# A0A3Q2TZA4 (A2M_recep domain-containing protein) in Gallus gallus

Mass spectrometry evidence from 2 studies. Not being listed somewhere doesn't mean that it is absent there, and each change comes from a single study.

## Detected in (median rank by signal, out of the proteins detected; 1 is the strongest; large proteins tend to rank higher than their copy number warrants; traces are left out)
• blood plasma [no. 46 of 160 (1 study)]

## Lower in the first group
• severe necrotic enteritis vs control — blood plasma of broiler chickens — 1.8-fold (n=9)

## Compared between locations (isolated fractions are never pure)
• migrasomes (collagen) vs cell body — Gallus gallus embryo cells — 2.1-fold higher (n=3)
• migrasomes (trypsin) vs cell body — Gallus gallus embryo cells — 2.4-fold higher (n=2)